## Homo sapiens Sphingolipid delta(4)-desaturase/C4-monooxygenase DES2 (DEGS2)

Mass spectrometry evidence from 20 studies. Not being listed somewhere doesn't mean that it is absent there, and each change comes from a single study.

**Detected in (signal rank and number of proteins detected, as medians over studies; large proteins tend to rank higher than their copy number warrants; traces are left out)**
* jejunal enteroids: rank 2000 of 6700 (1 study)
* enteroids: rank 2700 of 6300 (1 study)
* intestinal epithelial cell monolayers: rank 2500 of 5500 (1 study)
* T-47D cells: rank 2800 of 4700 (2 studies, 2200 to 3300)
* patient-derived tumoroids: rank 3400 of 6600 (1 study)
* jejunal enterocytes: rank 3600 of 6200 (1 study)
* organotypic epidermis: rank 3900 of 6700 (1 study)
* jejunal mucosa: rank 4100 of 6400 (1 study)
* MCF7 cells: rank 4300 of 7000 (2 studies, 3400 to 5100)
* HT-29 cells: rank 4900 of 9100 (3 studies, 1900 to 5600)
* prostate cancer organoids: rank 4400 of 7100 (1 study)
* LS180 cells: rank 6300 of 11000 (1 study)
* 1321N1 cells: rank 6500 of 11000 (1 study)
* NCI-H660 cells: rank 6200 of 9500 (1 study)

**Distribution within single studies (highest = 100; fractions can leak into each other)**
* LCC2 cells 100, MCF7 cells 74, HCC1954 cells 28, HCC70 cells 27, down to HCC1187 cells 22
* T47D cells 100, MCF7 cells 68, HCC1419 cells 36, MDA-MB-157 cells 24, down to SUM149PT cells 13

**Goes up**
* human SW1222 colorectal cancer cells; hypoxia vs normoxia, both at pH 6.4: 2.2x (n=3)

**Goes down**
* brain microvessels isolated from post-mortem human cortex; development group (neonates and infants) vs children and adults: 3.4x (n=10)
* human jejunal enteroids derived from adult stem cells; apical-out suspension culture vs Matrigel culture, both in differentiation medium for 6 days: 4.5x (n=4)
* early-stage non-small cell lung cancer tumours; squamous cell carcinoma vs adenocarcinoma: 1.4x (n=32)
* mitochondria isolated from human MCF-7 cells; ruxolitinib vs untreated, both in hypoxia (1% O2): 2.1x
* human MCF7 breast cancer cells; long-term estrogen-deprived (LTED) vs parental, both serum-starved and unstimulated: 2.5x (n=3)
* human MCF7 breast cancer cells; tamoxifen-resistant (TAMR) vs parental, both serum-starved and unstimulated: 3.2x (n=3)
* human MCF7 breast cancer cells; tamoxifen-resistant (TAMR) cells with 4-hydroxytamoxifen vs parental cells in normal medium: 2.5x (n=3)

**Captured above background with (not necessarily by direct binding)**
* neutravidin pull-downs of clicked probe-labeled proteins from human epithelial cancer cells; x-alk-IAA probe with UV vs without UV: quantified only in x-alk-IAA UV (n=4)